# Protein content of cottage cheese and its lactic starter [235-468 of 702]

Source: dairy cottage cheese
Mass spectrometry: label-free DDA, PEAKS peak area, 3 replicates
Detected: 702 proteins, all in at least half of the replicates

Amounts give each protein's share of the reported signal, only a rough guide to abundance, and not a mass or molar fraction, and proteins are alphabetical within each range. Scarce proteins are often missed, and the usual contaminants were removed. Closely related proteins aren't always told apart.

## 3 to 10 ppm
gene	protein	organism
A0A3Q1MBT3	Ig-like domain-containing protein	Bos taurus
A1BG	Alpha-1B-glycoprotein	Bos taurus
ackA1	Acetate kinase 1	Lactococcus lactis
ACSL1	Long-chain-fatty-acid--CoA ligase	Bos taurus
adhE	Aldehyde-alcohol dehydrogenase	Lactococcus lactis
adk	Adenylate kinase	Lactococcus lactis
agp	Alpha-1-acid glycoprotein	Bos taurus
AGT	Angiotensinogen	Bos taurus
als	Alpha-acetolactate synthase	Lactococcus lactis
arcB	Ornithine carbamoyltransferase, catabolic	Lactococcus lactis
ARHGDIA	Rho GDP dissociation inhibitor alpha	Bos taurus
aroC	Chorismate synthase	Lactococcus lactis
aspS	Aspartate--tRNA ligase	Lactococcus lactis
atpG	ATP synthase gamma chain	Lactococcus lactis
carB	Carbamoyl phosphate synthase large chain	Lactococcus lactis
CARMIL2	Capping protein regulator and myosin 1 linker 2	Bos taurus
CATHL4	Cathelicidin-4	Bos taurus
CCL28	C-C motif chemokine	Bos taurus
CD46	Membrane cofactor protein	Bos taurus
CD81	CD81 antigen	Bos taurus
CDC42	Cell division control protein 42 homolog	Bos taurus
CDH1	Cadherin-1	Bos taurus
CFD	Complement factor D	Bos taurus
CFH	Complement factor H	Bos taurus
CHID1	Chitinase domain-containing protein 1	Bos taurus
CL43	Collectin-43	Bos taurus
CLEC3B	C-type lectin domain family 3 member B	Bos taurus
clpB	Chaperone protein ClpB	Lactococcus lactis
CRTAC1	Cartilage acidic protein 1	Bos taurus
CTSB	Cathepsin B	Bos taurus
cysM	Cysteine synthase	Lactococcus lactis
def	Peptide deformylase	Lactococcus lactis
deoD	Purine nucleoside phosphorylase DeoD-type	Lactococcus lactis
dnaJ	Chaperone protein DnaJ	Lactococcus lactis
ENO1	phosphopyruvate hydratase	Bos taurus
ENPP3	Ectonucleotide pyrophosphatase/phosphodiesterase family member 3	Bos taurus
EZR	Ezrin	Bos taurus
ezrA	Septation ring formation regulator EzrA	Lactococcus lactis
F2	Prothrombin	Bos taurus
fabF	3-oxoacyl-[acyl-carrier-protein] synthase 2	Lactococcus lactis
fabG1	3-oxoacyl-[acyl-carrier-protein] reductase	Lactococcus lactis
FAM20C	FAM20C golgi associated secretory pathway kinase	Bos taurus
ffh	Signal recognition particle protein	Lactococcus lactis
G3MZE0	Ig-like domain-containing protein	Bos taurus
G3N0S9	Sushi domain-containing protein	Bos taurus
gatA	Glutamyl-tRNA(Gln) amidotransferase subunit A	Lactococcus lactis
GDI2	Rab GDP dissociation inhibitor	Bos taurus
glmM	Phosphoglucosamine mutase	Lactococcus lactis
glnA	Glutamine synthetase	Lactococcus lactis
gltX	Glutamate--tRNA ligase	Lactococcus lactis
glyQ	Glycine--tRNA ligase alpha subunit	Lactococcus lactis
GPRC5B	G protein-coupled receptor class C group 5 member B	Bos taurus
greA	Transcription elongation factor GreA	Lactococcus lactis
groEL	Chaperonin GroEL	Lactococcus lactis
guaA	GMP synthase [glutamine-hydrolyzing]	Lactococcus lactis
H2AZ1	Histone H2A.Z	Bos taurus
hasC	UTP--glucose-1-phosphate uridylyltransferase	Lactococcus lactis
hisS	Histidine--tRNA ligase	Lactococcus lactis
HP	Haptoglobin	Bos taurus
HSPA9	Stress-70 protein, mitochondrial	Bos taurus
HSPG2	Heparan sulfate proteoglycan 2	Bos taurus
IL17REL	Interleukin 17 receptor E like	Bos taurus
infB	Translation initiation factor IF-2	Lactococcus lactis
ITIH1	Inter-alpha-trypsin inhibitor heavy chain H1	Bos taurus
ITIH2	ITIH2 protein	Bos taurus
KNG1	Kininogen-1	Bos taurus
LACR_0048	Dihydrolipoyl dehydrogenase	Lactococcus lactis
LACR_0272	Aldo/keto reductase of diketogulonate reductase family	Lactococcus lactis
LACR_1175	FeS cluster biogenesis domain-containing protein	Lactococcus lactis
LACR_1701	DNA-binding response regulator OmpR family (Rec-wHTH domains)	Lactococcus lactis
LACR_2162	Cyclopropane-fatty-acyl-phospholipid synthase	Lactococcus lactis
LACR_2168	fructose-bisphosphate aldolase	Lactococcus lactis
LACR_C36	Amidase	Lactococcus lactis
LCN2	Lipocalin 2	Bos taurus
LOC525863	Histone H4	Bos taurus
lysS	Lysine--tRNA ligase	Lactococcus lactis
menB	1 4-dihydroxy-2-naphthoyl-CoA synthase	Lactococcus lactis
metC	Cystathionine beta-lyase	Lactococcus lactis
metG	Methionine--tRNA ligase	Lactococcus lactis
MGC151921	Odorant-binding protein-like	Bos taurus
murC	UDP-N-acetylmuramate--L-alanine ligase	Lactococcus lactis
oppF	Oligopeptide transport ATP-binding protein OppF	Lactococcus lactis
optD	Oligopeptide ABC trasporter ATP binding protein	Lactococcus lactis
optF	Oligopeptide ABC trasporter ATP binding protein	Lactococcus lactis
pepN	Aminopeptidase N	Lactococcus lactis
pepX	Xaa-Pro dipeptidyl-peptidase	Lactococcus lactis
PLIN3	Perilipin	Bos taurus
PPIB	Peptidyl-prolyl cis-trans isomerase B	Bos taurus
proS	Proline--tRNA ligase	Lactococcus lactis
prs2	Putative ribose-phosphate pyrophosphokinase 2	Lactococcus lactis
PSAP	Prosaposin	Bos taurus
pta	phosphate acetyltransferase	Lactococcus lactis
pyrE	Orotate phosphoribosyltransferase	Lactococcus lactis
pyrG	CTP synthase	Lactococcus lactis
pyrR	Pyrimidine operon regulatory protein	Lactococcus lactis
RAC1	Rac family small GTPase 1	Bos taurus
RAP1B	Ras-related protein Rap-1b	Bos taurus
recA	Protein RecA, chromosomal	Lactococcus lactis
rmlA	Glucose-1-phosphate thymidylyltransferase	Lactococcus lactis
rmlB	dTDP-glucose 4 6-dehydratase	Lactococcus lactis
rplD	Large ribosomal subunit protein uL4	Lactococcus lactis
rplF	Large ribosomal subunit protein uL6	Lactococcus lactis
rplK	Large ribosomal subunit protein uL11	Lactococcus lactis
rplS	Large ribosomal subunit protein bL19	Lactococcus lactis
rplW	Large ribosomal subunit protein uL23	Lactococcus lactis
rpmB	Large ribosomal subunit protein bL28	Lactococcus lactis
rpmE2	Large ribosomal subunit protein bL31B	Lactococcus lactis
rpmG1	Large ribosomal subunit protein bL33A	Lactococcus lactis
rpoA	DNA-directed RNA polymerase subunit alpha	Lactococcus lactis
rpoZ	DNA-directed RNA polymerase subunit omega	Lactococcus lactis
rpsQ	Small ribosomal subunit protein uS17	Lactococcus lactis
S100A9	S100 calcium binding protein A9	Bos taurus
SERPINA1	Alpha-1-antiproteinase	Bos taurus
SERPINA3-1	Serpin peptidase inhibitor clade A (alpha-1 antiproteinase antitrypsin) member 3	Bos taurus
SERPIND1	Serpin family D member 1	Bos taurus
SERPINF1	Pigment epithelium-derived factor	Bos taurus
serS	Serine--tRNA ligase	Lactococcus lactis
SIL1	Nucleotide exchange factor SIL1	Bos taurus
THBS1	Thrombospondin 1	Bos taurus
thrS	Threonine--tRNA ligase	Lactococcus lactis
topA	DNA topoisomerase 1	Lactococcus lactis
TPP1	Tripeptidyl-peptidase 1	Bos taurus
tpx	Thiol peroxidase	Lactococcus lactis
trxB1	Thioredoxin reductase	Lactococcus lactis
tyrS	Tyrosine--tRNA ligase	Lactococcus lactis
usp45	Peptidase C51 domain-containing protein	Lactococcus lactis
yejH	DegV domain-containing protein YejH	Lactococcus lactis
ygbE	Band 7 domain-containing protein	Lactococcus lactis
ynbE	UPF0154 protein YnbE	Lactococcus lactis
ythC	Putative adhesin domain-containing protein	Lactococcus lactis
ywaB	Preprotein translocase subunit YajC	Lactococcus lactis
ZG16B	Jacalin-type lectin domain-containing protein	Bos taurus

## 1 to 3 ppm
gene	description	organism
A0A3Q1MU51	Ig-like domain-containing protein	Bos taurus
ACO1	Aconitase 1	Bos taurus
ANXA1	Annexin	Bos taurus
ARF3	ADP-ribosylation factor 3	Bos taurus
asnB	Asparagine synthetase B	Lactococcus lactis
asnH	Asparagine synthetase	Lactococcus lactis
atpC	ATP synthase epsilon chain	Lactococcus lactis
C5	Complement C5	Bos taurus
CFI	Complement factor I	Bos taurus
COL18A1	Collagen type XVIII alpha 1 chain	Bos taurus
CPB2	Carboxypeptidase B2	Bos taurus
cpsM	dTDP-4-keto-6-deoxyglucose-3 5-epimerase	Lactococcus lactis
CTSL	Cathepsin L	Bos taurus
CTSZ	Cathepsin Z	Bos taurus
der	GTPase Der	Lactococcus lactis
DHRS1	Dehydrogenase/reductase (SDR family) member 1	Bos taurus
dnaN	Beta sliding clamp	Lactococcus lactis
fabZ1	3-hydroxyacyl-[acyl-carrier-protein] dehydratase FabZ	Lactococcus lactis
fhs	Formate--tetrahydrofolate ligase	Lactococcus lactis
fmt	Methionyl-tRNA formyltransferase	Lactococcus lactis
frr	Ribosome-recycling factor	Lactococcus lactis
ftsA	Cell division protein FtsA	Lactococcus lactis
galE	UDP-glucose 4-epimerase	Lactococcus lactis
gap	Glyceraldehyde-3-phosphate dehydrogenase	Lactococcus lactis
GAPDH	Glyceraldehyde-3-phosphate dehydrogenase	Bos taurus
glmU	Bifunctional protein GlmU	Lactococcus lactis
glnQ	Glutamine ABC transporter ATP-binding protein	Lactococcus lactis
GNB1	Guanine nucleotide-binding protein G(I)/G(S)/G(T) subunit beta-1	Bos taurus
GPD1	Glycerol-3-phosphate dehydrogenase	Bos taurus
grpE	Protein GrpE	Lactococcus lactis
H2B	Histone H2B	Bos taurus
H3-5	Histone H3.3C	Bos taurus
HBA	Hemoglobin subunit alpha	Bos taurus
HBA1	Globin family profile domain-containing protein	Bos taurus
HIST2H3D	Histone H3	Bos taurus
HPSE	Heparanase	Bos taurus
htrA	Serine protease Do-like HtrA	Lactococcus lactis
ileS	Isoleucine--tRNA ligase	Lactococcus lactis
infC	Translation initiation factor IF-3	Lactococcus lactis
INHCA	Inhibitor of carbonic anhydrase	Bos taurus
LACR_0051	2-oxoisovalerate dehydrogenase subunit alpha	Lactococcus lactis
LACR_0341	Aminopeptidase	Lactococcus lactis
LACR_2025	Universal stress protein UspA related nucleotide-binding protein	Lactococcus lactis
LACR_2534	Surface antigen	Lactococcus lactis
LACR_D07	Lactose transport regulator	Lactococcus lactis
LOC100300716	Ig-like domain-containing protein	Bos taurus
LOC613345	Histone H2A/H2B/H3 domain-containing protein	Bos taurus
LRG1	Leucine rich alpha-2-glycoprotein 1	Bos taurus
luxS	S-ribosylhomocysteine lyase	Lactococcus lactis
MAN2B1	Lysosomal alpha-mannosidase	Bos taurus
MINPP1	Multiple inositol polyphosphate phosphatase 1	Bos taurus
nagA	N-acetylglucosamine-6-phosphate deacetylase	Lactococcus lactis
NME1-2	Nucleoside diphosphate kinase A 2	Bos taurus
NME2	Nucleoside diphosphate kinase B	Bos taurus
nusA	Transcription termination/antitermination protein NusA	Lactococcus lactis
nusG	Transcription termination/antitermination protein NusG	Lactococcus lactis
oppD	Oligopeptide transport ATP-binding protein OppD	Lactococcus lactis
P4HA2	procollagen-proline 4-dioxygenase	Bos taurus
P4HB	Protein disulfide-isomerase	Bos taurus
pdhA	2-oxoisovalerate dehydrogenase subunit alpha	Lactococcus lactis
pepDB	Probable dipeptidase B	Lactococcus lactis
pepQ	Proline dipeptidase	Lactococcus lactis
PFN1	Profilin-1	Bos taurus
PKM	Pyruvate kinase	Bos taurus
PLBD2	Phospholipase B-like	Bos taurus
pmi	Mannose-6-phosphate isomerase	Lactococcus lactis
ppiB	Peptidyl-prolyl cis-trans isomerase	Lactococcus lactis
PRDX4	Peroxiredoxin-4	Bos taurus
PRSS23	Serine protease 23	Bos taurus
prtP	PIII-type proteinase	Lactococcus lactis
PTHLH	Parathyroid hormone-related protein	Bos taurus
purQ	Phosphoribosylformylglycinamidine synthase subunit PurQ	Lactococcus lactis
Q29437	Primary amine oxidase, liver isozyme	Bos taurus
RAB11B	Ras-related protein Rab-11B	Bos taurus
rex	Redox-sensing transcriptional repressor Rex	Lactococcus lactis
RHOA	Transforming protein RhoA	Bos taurus
RNASE2	Ribonuclease A family member 2	Bos taurus
rny	Ribonuclease Y	Lactococcus lactis
rplJ	Large ribosomal subunit protein uL10	Lactococcus lactis
rpsF	Small ribosomal subunit protein bS6	Lactococcus lactis
sigA	RNA polymerase sigma factor SigA	Lactococcus lactis
SLC28A3	Sodium/nucleoside cotransporter	Bos taurus
ssb2	Single-stranded DNA-binding protein 2	Lactococcus lactis
STXBP2	Syntaxin binding protein 2	Bos taurus
TGFB2	Transforming growth factor beta-2 proprotein	Bos taurus
thrC	Threonine synthase	Lactococcus lactis
TXNDC5	Thioredoxin domain containing 5	Bos taurus
valS	Valine--tRNA ligase	Lactococcus lactis
VWA1	von Willebrand factor A domain containing 1	Bos taurus
WARS1	Tryptophan--tRNA ligase, cytoplasmic	Bos taurus
yahG	ABC transporter ATP binding protein	Lactococcus lactis
ybiE	Oxidoreductase	Lactococcus lactis
ycgG	Oxidoreductase	Lactococcus lactis
ychF	Ribosome-binding ATPase YchF	Lactococcus lactis
yciH	Ribonuclease J	Lactococcus lactis
ygaJ	YtxH domain-containing protein	Lactococcus lactis
yngE	Sugar ABC transporter ATP binding protein	Lactococcus lactis
yphF	Phosphoribosylformylglycinamidine synthase subunit PurS	Lactococcus lactis
ytjA	ATP-cone domain-containing protein	Lactococcus lactis
yvdF	Amino acid ABC transporter substrate binding protein	Lactococcus lactis
ywcC	Uncharacterized protein YwcC	Lactococcus lactis
zwf	Glucose-6-phosphate 1-dehydrogenase	Lactococcus lactis